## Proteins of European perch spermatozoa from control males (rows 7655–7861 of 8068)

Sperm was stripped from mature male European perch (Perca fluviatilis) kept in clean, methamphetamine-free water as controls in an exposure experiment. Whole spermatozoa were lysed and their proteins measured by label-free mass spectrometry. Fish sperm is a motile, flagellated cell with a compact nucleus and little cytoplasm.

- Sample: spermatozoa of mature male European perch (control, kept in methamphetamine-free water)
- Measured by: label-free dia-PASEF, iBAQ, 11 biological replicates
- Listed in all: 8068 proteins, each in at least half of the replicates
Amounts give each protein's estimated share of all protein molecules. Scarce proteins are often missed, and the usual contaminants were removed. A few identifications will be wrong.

EPR50_G00108440 (E3 ubiquitin protein ligase): 1.2 ppm, found in 7 of 11; PFLUV_G00099480 (Reelin): 1.2 ppm, found in 8 of 11; PFLUV_G00149540 (TBCC domain-containing protein 1): 1.2 ppm, found in 6 of 11; PFLUV_G00254170 (Myosin motor domain-containing protein): 1.1 ppm, found in 8 of 11; EPR50_G00002490 (Fibrillin 1): 1.1 ppm, found in 7 of 11; PFLUV_G00097010 (Zinc finger homeobox protein 3-like): 1.1 ppm, found in 8 of 11; EPR50_G00067880 (Maestro heat-like repeat-containing protein family member 1): 1.1 ppm, found in 8 of 11; PFLUV_G00219800 (SEC7 domain-containing protein): 1.1 ppm, found in 10 of 11; EPR50_G00190160 (THAP-type domain-containing protein): 1.1 ppm, found in 6 of 11; PFLUV_G00214140 (Integrase catalytic domain-containing protein): 1.1 ppm, found in 9 of 11; EPR50_G00089380 (von Willebrand factor): 1.1 ppm, found in 10 of 11; EPR50_G00130230 (Cadherin domain-containing protein): 1.1 ppm, found in 10 of 11; EPR50_G00232860 (Uncharacterized protein): 1.1 ppm, found in 9 of 11; PFLUV_G00210990 (Bromo domain-containing protein): 1.1 ppm, found in 8 of 11; PFLUV_G00067070 (TOG domain-containing protein): 1.1 ppm; EPR50_G00192720 (CEP170 C-terminal domain-containing protein): 1.1 ppm, found in 9 of 11; EPR50_G00006800 (Sema domain-containing protein): 1.1 ppm, found in 6 of 11; EPR50_G00200270 (Ankyrin-2): 1.1 ppm, found in 7 of 11; PFLUV_G00008650 (Multiple PDZ domain crumbs cell polarity complex component): 1.1 ppm, found in 9 of 11; EPR50_G00098790 (CAP-Gly domain-containing protein): 1.1 ppm, found in 8 of 11; EPR50_G00026270 (NACHT domain-containing protein): 1.1 ppm, found in 9 of 11; PFLUV_G00121190 (FH2 domain-containing protein): 1.1 ppm, found in 7 of 11; EPR50_G00214030 (EGF-like domain-containing protein): 1.1 ppm, found in 9 of 11; EPR50_G00191000 (Afadin): 1.1 ppm, found in 10 of 11; PFLUV_G00115080 (Platelet-derived growth factor receptor alpha): 1.1 ppm, found in 6 of 11.
EPR50_G00111300 (DNA-directed RNA polymerase subunit): 1.1 ppm, found in 7 of 11; PFLUV_G00248000 (HTH OST-type domain-containing protein): 1.1 ppm; EPR50_G00059240 (Brevican): 1.1 ppm, found in 7 of 11; PFLUV_G00219690 (Rab-GAP TBC domain-containing protein): 1.1 ppm, found in 6 of 11; PFLUV_G00081060 (Plectin/eS10 N-terminal domain-containing protein): 1.1 ppm, found in 7 of 11; EPR50_G00001250 (PDZ domain-containing protein): 1.1 ppm, found in 7 of 11; EPR50_G00120730 (Striated muscle preferentially expressed protein kinase): 1.1 ppm; PFLUV_G00111560 (Uncharacterized protein): 1.1 ppm, found in 6 of 11; PFLUV_G00177040 (RING-type E3 ubiquitin transferase): 1.1 ppm; PFLUV_G00060220 (Uncharacterized protein): 1.1 ppm, found in 6 of 11; PFLUV_G00181250 (Glutamate receptor): 1.1 ppm, found in 7 of 11; PFLUV_G00250450 (Solute carrier family 12 member 7b): 1.1 ppm, found in 6 of 11; PFLUV_G00201350 (Protein kinase domain-containing protein): 1.1 ppm, found in 7 of 11; PFLUV_G00006090 (Anaphylatoxin-like domain-containing protein): 1.1 ppm, found in 6 of 11; PFLUV_G00233030 (KAP NTPase domain-containing protein): 1.1 ppm, found in 8 of 11; PFLUV_G00189320 (Rap guanine nucleotide exchange factor 6): 1.1 ppm, found in 8 of 11; PFLUV_G00101610 (Uncharacterized protein): 1.1 ppm, found in 7 of 11; PFLUV_G00075920 (Ion transport domain-containing protein): 1.1 ppm, found in 7 of 11; EPR50_G00102770 (Exocyst complex component 2): 1.1 ppm, found in 6 of 11; PFLUV_G00226670 (BTAF1 RNA polymerase II, B-TFIID transcription factor-associated): 1.1 ppm, found in 9 of 11; PFLUV_G00035950 (UDENN domain-containing protein): 1.1 ppm, found in 10 of 11; PFLUV_G00154950 (Catenin beta-1): 1.1 ppm, found in 6 of 11; PFLUV_G00077790 (Ras-GAP domain-containing protein): 1.1 ppm, found in 6 of 11; PFLUV_G00105620 (NTR domain-containing protein): 1.1 ppm, found in 6 of 11; PFLUV_G00096400 (non-specific serine/threonine protein kinase): 1.1 ppm, found in 7 of 11.
EPR50_G00216840 (Guanylate cyclase): 1.1 ppm, found in 7 of 11; EPR50_G00138520 (PDS5 cohesin associated factor B): 1.1 ppm, found in 7 of 11; PFLUV_G00014050 (Teneurin-3-like): 1.1 ppm, found in 9 of 11; EPR50_G00085990 (Titin): 1.1 ppm, found in 9 of 11; PFLUV_G00161470 (C2H2-type domain-containing protein): 1.1 ppm, found in 6 of 11; PFLUV_G00057520 (DNA topoisomerase I): 1.1 ppm, found in 6 of 11; EPR50_G00213430 (Mediator of RNA polymerase II transcription subunit 1): 1.1 ppm, found in 7 of 11; EPR50_G00113840 (Ig-like domain-containing protein): 1.1 ppm, found in 8 of 11; PFLUV_G00027810 (Anoctamin): 1.1 ppm, found in 6 of 11; EPR50_G00141810 (Anaphase-promoting complex subunit 4-like WD40 domain-containing protein): 1.1 ppm, found in 6 of 11; PFLUV_G00106500 (Tensin-3-like): 1.1 ppm, found in 7 of 11; PFLUV_G00156540 (C2H2-type domain-containing protein): 1.1 ppm, found in 6 of 11; PFLUV_G00237570 (PH domain-containing protein): 1.1 ppm, found in 8 of 11; EPR50_G00229560 (Peptidase M14 carboxypeptidase A domain-containing protein): 1.1 ppm, found in 6 of 11; EPR50_G00198160 (SANT domain-containing protein): 1.1 ppm, found in 6 of 11; PFLUV_G00135120 (Obscurin): 1.1 ppm; PFLUV_G00234170 (WW domain-containing protein): 1.1 ppm, found in 6 of 11; PFLUV_G00206160 (Helicase POLQ-like): 1.1 ppm, found in 6 of 11; PFLUV_G00269370 (B30.2/SPRY domain-containing protein): 1.1 ppm, found in 7 of 11; EPR50_G00173410 (Myosin VB): 1.1 ppm, found in 8 of 11; EPR50_G00172720 (Myosin motor domain-containing protein): 1.1 ppm, found in 10 of 11; EPR50_G00127840 (Uncharacterized protein): 1.1 ppm, found in 8 of 11; EPR50_G00046740 (Homeobox protein cut-like): 1.1 ppm, found in 8 of 11; EPR50_G00062250 (DH domain-containing protein): 1.1 ppm, found in 7 of 11; PFLUV_G00035020 (Cyclic nucleotide-binding domain-containing protein): 1.1 ppm, found in 6 of 11.
PFLUV_G00084360 (C2H2-type domain-containing protein): 1.1 ppm, found in 6 of 11; PFLUV_G00128530 (Fibronectin type-III domain-containing protein): 1.1 ppm, found in 6 of 11; EPR50_G00135280 (Gametogenetin-binding protein 2): 1.1 ppm, found in 6 of 11; EPR50_G00057340 (Regulator of G-protein signaling 3): 1.1 ppm, found in 6 of 11; PFLUV_G00110590 (Voltage-dependent calcium channel alpha-1 subunit IQ domain-containing protein): 1.1 ppm, found in 6 of 11; EPR50_G00148930 (RanBP2-type domain-containing protein): 1.1 ppm, found in 7 of 11; PFLUV_G00204180 (F-BAR domain only protein 2): 1.1 ppm, found in 6 of 11; PFLUV_G00148260 (SH3 domain-containing protein): 1.1 ppm; PFLUV_G00132050 (Interferon-induced GTP-binding protein Mx): 1.1 ppm, found in 6 of 11; PFLUV_G00270800 (Insulin receptor substrate 2): 1.1 ppm, found in 6 of 11; PFLUV_G00068960 (Macro domain-containing protein): 1.1 ppm, found in 6 of 11; EPR50_G00238930 (Microtubule-associated protein): 1.1 ppm, found in 7 of 11; PFLUV_G00066100 (PDZ domain-containing protein): 1.1 ppm, found in 8 of 11; PFLUV_G00193670 (Rho-GAP domain-containing protein): 1.1 ppm, found in 7 of 11; EPR50_G00034730 (Retinoblastoma-like 1 (p107)): 1.1 ppm, found in 8 of 11; PFLUV_G00009240 (Ligand-dependent nuclear receptor corepressor-like protein): 1.1 ppm, found in 8 of 11; PFLUV_G00179450 (Histone acetyltransferase): 1.1 ppm, found in 6 of 11; PFLUV_G00165100 (PDZ domain-containing protein): 1.1 ppm, found in 7 of 11; PFLUV_G00168160 (Phosphorylase b kinase regulatory subunit): 1.1 ppm, found in 6 of 11; PFLUV_G00234050 (GOLD domain-containing protein): 1.1 ppm, found in 10 of 11; PFLUV_G00065310 (RIMS-binding protein 2): 1.1 ppm, found in 7 of 11; EPR50_G00016130 (non-specific serine/threonine protein kinase): 1.1 ppm, found in 8 of 11; EPR50_G00166220 (Peptidylglycine alpha-amidating monooxygenase): 1.1 ppm, found in 7 of 11; PFLUV_G00201930 (Nipped-B protein): 1.1 ppm, found in 9 of 11; PFLUV_G00030020 (RAVE complex protein Rav1 C-terminal domain-containing protein): 1.1 ppm, found in 10 of 11.
PFLUV_G00202840 (HECT-type E3 ubiquitin transferase): 1.1 ppm, found in 6 of 11; EPR50_G00235360 (RabBD domain-containing protein): 1 ppm, found in 6 of 11; EPR50_G00167080 (Protein turtle homolog A-like): 1 ppm, found in 6 of 11; EPR50_G00202000 (isoleucine--tRNA ligase): 1 ppm, found in 7 of 11; PFLUV_G00109800 (Uncharacterized protein): 1 ppm, found in 8 of 11; PFLUV_G00259940 ([Histone H3]-lysine(4) N-trimethyltransferase): 1 ppm, found in 10 of 11; PFLUV_G00235280 (Discs, large (Drosophila) homolog-associated protein 2a): 1 ppm, found in 6 of 11; EPR50_G00206330 (OCEL domain-containing protein): 1 ppm, found in 6 of 11; PFLUV_G00233730 (E3 ubiquitin-protein ligase): 1 ppm, found in 7 of 11; EPR50_G00010490 (Ribosome receptor lysine/proline rich domain-containing protein): 1 ppm, found in 6 of 11; PFLUV_G00036070 (Otogelin): 1 ppm, found in 8 of 11; PFLUV_G00236820 (Uncharacterized protein): 1 ppm, found in 7 of 11; EPR50_G00236940 (Doublecortin domain-containing protein): 1 ppm, found in 9 of 11; PFLUV_G00144490 (RNA helicase): 1 ppm, found in 6 of 11; PFLUV_G00033540 (chitin synthase): 1 ppm, found in 6 of 11; EPR50_G00139880 (non-specific serine/threonine protein kinase): 1 ppm, found in 6 of 11; PFLUV_G00016010 (Neuronal tyrosine-phosphorylated phosphoinositide-3-kinase adapter N-terminal domain-containing protein): 1 ppm, found in 7 of 11; PFLUV_G00222280 (Collagen alpha-1(XVII) chain-like): 1 ppm, found in 7 of 11; PFLUV_G00115170 (Ig-like domain-containing protein): 1 ppm, found in 6 of 11; EPR50_G00048820 (Centriolin): 1 ppm, found in 9 of 11; PFLUV_G00185920 (CID domain-containing protein): 1 ppm, found in 6 of 11; EPR50_G00026750 (Arf-GAP with Rho-GAP domain, ANK repeat and PH domain-containing protein 1): 1 ppm, found in 6 of 11; EPR50_G00116430 (AF4/FMR2 C-terminal homology domain-containing protein): 1 ppm, found in 7 of 11; EPR50_G00071900 (VWFA domain-containing protein): 1 ppm, found in 7 of 11; EPR50_G00050360 (HECT domain-containing protein): 1 ppm, found in 6 of 11.
PFLUV_G00103230 (C2H2-type domain-containing protein): 1 ppm, found in 6 of 11; PFLUV_G00027300 (Multidrug resistance-associated protein 9): 1 ppm, found in 7 of 11; PFLUV_G00270160 (Nck-associated protein 5 C-terminal domain-containing protein): 1 ppm, found in 7 of 11; EPR50_G00196440 (Sushi, von Willebrand factor type A, EGF and pentraxin domain-containing protein 1): 1 ppm, found in 9 of 11; PFLUV_G00102460 (Uncharacterized protein): 1 ppm, found in 6 of 11; EPR50_G00209350 (KASH domain-containing protein): 1 ppm; EPR50_G00014760 (histone acetyltransferase): 1 ppm, found in 7 of 11; PFLUV_G00142420 (Poly [ADP-ribose] polymerase): 1 ppm, found in 6 of 11; PFLUV_G00021290 (guanylate cyclase): 1 ppm, found in 6 of 11; PFLUV_G00008590 (TOG domain-containing protein): 1 ppm, found in 7 of 11; PFLUV_G00251960 (Phosphodiesterase): 1 ppm, found in 6 of 11; PFLUV_G00069740 (Ectopic P granules protein 5 homolog): 1 ppm, found in 8 of 11; PFLUV_G00195070 (SH3 domain-containing protein): 1 ppm, found in 8 of 11; PFLUV_G00135800 (C2H2-type domain-containing protein): 1 ppm, found in 7 of 11; PFLUV_G00267650 (UDENN domain-containing protein): 1 ppm, found in 8 of 11; PFLUV_G00110100 (Ubiquitin carboxyl-terminal hydrolase MINDY): 1 ppm, found in 6 of 11; PFLUV_G00002290 (ubiquitinyl hydrolase 1): 1 ppm, found in 10 of 11; EPR50_G00063370 (Dilute domain-containing protein): 1 ppm, found in 6 of 11; EPR50_G00027070 (C2H2-type domain-containing protein): 1 ppm, found in 6 of 11; PFLUV_G00182100 (Uncharacterized protein): 1 ppm, found in 6 of 11; PFLUV_G00195540 (THAP-type domain-containing protein): 1 ppm, found in 9 of 11; EPR50_G00190700 (N-acetyltransferase domain-containing protein): 0.99 ppm, found in 6 of 11; PFLUV_G00054210 (Basement membrane-specific heparan sulfate proteoglycan core protein): 0.99 ppm, found in 8 of 11; PFLUV_G00084050 (Kinesin motor domain-containing protein): 0.99 ppm, found in 8 of 11; PFLUV_G00155450 (C2H2-type domain-containing protein): 0.99 ppm, found in 8 of 11.
EPR50_G00124870 (Coiled-coil domain containing 18): 0.99 ppm, found in 7 of 11; EPR50_G00171450 (PDZ domain-containing protein): 0.99 ppm, found in 8 of 11; PFLUV_G00230260 (PDZ domain-containing protein): 0.98 ppm, found in 6 of 11; PFLUV_G00262360 (SAM domain-containing protein): 0.98 ppm, found in 6 of 11; EPR50_G00214830 (protein-tyrosine-phosphatase): 0.98 ppm, found in 7 of 11; EPR50_G00128980 (EGF-like domain-containing protein): 0.98 ppm, found in 6 of 11; EPR50_G00103110 (non-specific serine/threonine protein kinase): 0.98 ppm, found in 7 of 11; EPR50_G00085690 (Beta-1,4-N-acetylgalactosaminyltransferase): 0.98 ppm, found in 8 of 11; PFLUV_G00163110 (Zonadhesin): 0.98 ppm, found in 7 of 11; PFLUV_G00270860 (Nidogen): 0.98 ppm, found in 7 of 11; EPR50_G00167640 (EGF-like domain-containing protein): 0.98 ppm; EPR50_G00037190 (Kinesin motor domain-containing protein): 0.98 ppm, found in 7 of 11; PFLUV_G00079480 (Transcription initiation factor TFIID subunit 2): 0.98 ppm, found in 6 of 11; EPR50_G00234450 (EF-hand domain-containing protein): 0.97 ppm, found in 6 of 11; EPR50_G00183960 (RAD51 interacting motif domain-containing protein): 0.97 ppm, found in 7 of 11; PFLUV_G00134280 (Mannose receptor C-type 1): 0.97 ppm, found in 7 of 11; EPR50_G00182040 (Kinesin motor domain-containing protein): 0.97 ppm, found in 9 of 11; EPR50_G00044050 (receptor protein-tyrosine kinase): 0.97 ppm, found in 6 of 11; EPR50_G00001750 (TRPM SLOG domain-containing protein): 0.97 ppm, found in 6 of 11; PFLUV_G00011440 (Protocadherin Fat 1): 0.97 ppm, found in 9 of 11; PFLUV_G00020400 (non-specific serine/threonine protein kinase): 0.96 ppm, found in 8 of 11; EPR50_G00127340 (AAA+ ATPase domain-containing protein): 0.96 ppm, found in 9 of 11; EPR50_G00094300 (Protein sel-1 homolog 3-like): 0.96 ppm, found in 7 of 11; PFLUV_G00094190 (RNA helicase): 0.96 ppm, found in 8 of 11; EPR50_G00044330 (Contactin 4): 0.96 ppm, found in 6 of 11.
PFLUV_G00060920 (B30.2/SPRY domain-containing protein): 0.96 ppm, found in 6 of 11; PFLUV_G00000390 (Anaphase-promoting complex subunit 4-like WD40 domain-containing protein): 0.96 ppm, found in 6 of 11; PFLUV_G00273670 (IRS-type PTB domain-containing protein): 0.96 ppm, found in 6 of 11; EPR50_G00122490 (Kinesin-like protein): 0.95 ppm, found in 6 of 11; PFLUV_G00150250 (Ig-like domain-containing protein): 0.95 ppm; PFLUV_G00032510 (Myosin-Ie): 0.95 ppm, found in 7 of 11; NAT10 (RNA cytidine acetyltransferase): 0.95 ppm, found in 6 of 11; EPR50_G00177190 (Protein phosphatase 1 regulatory subunit 21): 0.95 ppm, found in 6 of 11; PFLUV_G00231040 (Spectrin beta chain): 0.95 ppm, found in 9 of 11; PFLUV_G00025550 (Protocadherin Fat 3): 0.95 ppm, found in 10 of 11; EPR50_G00122790 (Neuronal tyrosine-phosphorylated phosphoinositide-3-kinase adapter N-terminal domain-containing protein): 0.95 ppm, found in 6 of 11; EPR50_G00159670 (Integrator complex subunit 1 RPB2-binding domain-containing protein): 0.95 ppm, found in 8 of 11; EPR50_G00044820 (AP-5 complex subunit beta-1): 0.95 ppm, found in 6 of 11; PFLUV_G00008910 (DNA polymerase theta): 0.94 ppm, found in 9 of 11; EPR50_G00237780 (Guanine nucleotide exchange factor DBS): 0.94 ppm, found in 6 of 11; PFLUV_G00215440 (Ryanodine receptor 3): 0.94 ppm; PFLUV_G00091050 (NACHT domain-containing protein): 0.94 ppm, found in 7 of 11; EPR50_G00092830 (SET domain-containing protein): 0.94 ppm, found in 6 of 11; PFLUV_G00127010 (FAT atypical cadherin 2): 0.94 ppm; PFLUV_G00229580 (Papilin): 0.94 ppm, found in 7 of 11; PFLUV_G00085740 (Myosin motor domain-containing protein): 0.94 ppm, found in 6 of 11; PFLUV_G00231270 (Cohesin subunit SA): 0.94 ppm, found in 6 of 11; PFLUV_G00013240 (C2H2-type domain-containing protein): 0.93 ppm, found in 7 of 11; PFLUV_G00165140 (protein-tyrosine-phosphatase): 0.93 ppm, found in 8 of 11; PFLUV_G00266130 (FYVE, RhoGEF and PH domain-containing protein 4): 0.93 ppm, found in 6 of 11.
PFLUV_G00271530 (FERM and PDZ domain-containing protein 4): 0.92 ppm, found in 9 of 11; EPR50_G00074010 (RNA helicase): 0.91 ppm, found in 6 of 11; EPR50_G00145830 (SET domain-containing protein): 0.91 ppm, found in 9 of 11; PFLUV_G00006780 (Tudor domain-containing protein 7): 0.91 ppm, found in 7 of 11; PFLUV_G00173990 (Uncharacterized protein): 0.91 ppm, found in 7 of 11; EPR50_G00186230 (Mitogen-activated protein kinase-binding protein 1-like): 0.91 ppm, found in 8 of 11; EPR50_G00091110 (Phosphatidylinositol 4-phosphate 3-kinase C2 domain-containing subunit alpha): 0.9 ppm, found in 8 of 11.